PMM2 (Phosphomannomutase 2), Bos taurus

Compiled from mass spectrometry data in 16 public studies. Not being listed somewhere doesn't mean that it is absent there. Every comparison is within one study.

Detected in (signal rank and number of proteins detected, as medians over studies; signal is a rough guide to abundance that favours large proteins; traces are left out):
  submandibular gland  #91 of 3100 (1 study)
  testis  #480 of 4400 (1 study)
  milk somatic cells  #500 of 1500 (1 study)
  soft palate epithelial cells (Bos taurus with Foot-and-mouth disease virus)  #820 of 2400 (1 study)
  blastocyst  #1000 of 2300 (1 study)
  anterior pituitary  #1400 of 3800 (1 study)
  sperm  #1100 of 2500 (1 study)
  MDBK cells  #1300 of 3100 (1 study)
  MDBK cells (Bos taurus with Caprine alphaherpesvirus 1)  #1300 of 3100 (1 study)
  kidney  #1900 of 5200 (1 study)
  granulosa cells  #1700 of 4100 (1 study)
  cumulus cells  #1400 of 2100 (1 study)
  arcuate nucleus  #2000 of 4300 (1 study)
  rumen epithelium  #1900 of 3000 (1 study)
  myoblasts  #3200 of 4800 (1 study)

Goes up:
  estrous cycle day 8-12 vs day 5-7, in corpus luteum of German Fleckvieh dairy cows: 2.3x (n=8)
  heat inactivation after EV depletion vs no heat inactivation, in small extracellular vesicles isolated by ultracentrifugation from foetal bovine serum: 2.4x (n=3)
  heat inactivation after EV depletion vs heat inactivation before EV depletion, in small extracellular vesicles isolated by ultracentrifugation from foetal bovine serum: 1.5x (n=3)
  conventional differentiation medium vs undifferentiated myoblasts in myoblast medium, in primary bovine myoblast lines derived from skeletal muscle and expanded in culture: 1.5x (n=2)